Sus scrofa Actin-related protein 2/3 complex subunit 5 (ARPC5L)

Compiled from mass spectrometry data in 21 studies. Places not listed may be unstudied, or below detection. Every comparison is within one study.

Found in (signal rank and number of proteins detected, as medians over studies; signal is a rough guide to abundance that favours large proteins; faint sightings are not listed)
• caudate nucleus  #750 of 5100 (1 study)
• cerebral cortex  #710 of 4600 (1 study)
• peripheral blood mononuclear cells  #630 of 2800 (1 study)
• pancreatic ductal organoids  #1100 of 8300 (1 study)
• lung  #740 of 2800 (2 studies, 180 to 1300)
• liver  #1200 of 5600 (1 study)
• left ventricle  #1400 of 5000 (1 study)
• ileum  #1200 of 3300 (1 study)
• right ventricle  #1500 of 5000 (1 study)
• jejunum  #1300 of 3500 (1 study)
• endometrium  #1600 of 5100 (1 study)
• stomach fundus  #1100 of 2400 (1 study)
• pancreas  #1900 of 6500 (2 studies, 1700 to 2100)
• lung  #1900 of 6100 (1 study)
• IPEC-J2 cells (Sus scrofa with Salmonella enterica)  #1100 of 2100 (1 study)
• glomerulus  #920 of 1400 (1 study)
• proximal colon  #1600 of 3500 (1 study)
• IPEC-J2 cells  #1200 of 2000 (1 study)
• heart  #1400 of 2400 (1 study)
• fermented sausage (Sus scrofa with Lactococcus lactis)  #1200 of 1900 (1 study)
• skeletal muscle  #1600 of 3000 (1 study)
• right atrium  #2100 of 5200 (1 study)
• left atrium  #2200 of 5200 (1 study)
• anterior pituitary cells  #2800 of 6400 (1 study)
• stomach pylorus  #1900 of 3000 (1 study)
• lung lower lobe  #2000 of 3200 (1 study)
• heart left ventricle  #2100 of 3500 (1 study)
• lung upper lobe  #1900 of 2900 (1 study)
• granulosa cells  #2900 of 4300 (1 study)